== Homo sapiens ATP synthase membrane subunit 6.8PL (ATP5MPL) [G3V556] ==

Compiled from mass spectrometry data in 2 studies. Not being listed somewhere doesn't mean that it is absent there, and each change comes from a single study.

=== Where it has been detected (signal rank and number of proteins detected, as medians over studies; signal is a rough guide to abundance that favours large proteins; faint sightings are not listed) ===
  K029A cells	no. 3300 of 6600 (1 study)
  cervical squamous cell carcinoma cells	no. 3600 of 6300 (1 study)

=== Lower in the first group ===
  human K029A melanoma cells; chronic BRAF-inhibitor resistant vs parental, both DMSO-treated: 1.4× (n=3)